## NPF2.11 Protein NRT1/ PTR FAMILY 2.11 in Arabidopsis thaliana [Q9LV10]

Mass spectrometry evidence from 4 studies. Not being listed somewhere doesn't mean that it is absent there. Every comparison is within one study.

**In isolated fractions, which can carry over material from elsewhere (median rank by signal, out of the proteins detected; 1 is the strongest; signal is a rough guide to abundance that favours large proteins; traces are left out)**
cultured cells, clathrin-coated vesicles [#350 of 3400 (1 study)]
root, plasma membrane [#1300 of 4800 (1 study)]

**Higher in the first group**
carbon starvation vs control with carbon [Arabidopsis thaliana Col-0 plants]: 1.9× (n=4)

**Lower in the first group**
Cvi-0 vs Col-0, imbibed seeds, polysomal fraction [seeds of Arabidopsis thaliana accession Cvi-0 vs seeds of Arabidopsis thaliana accession Col-0]: 4.4× (n=3)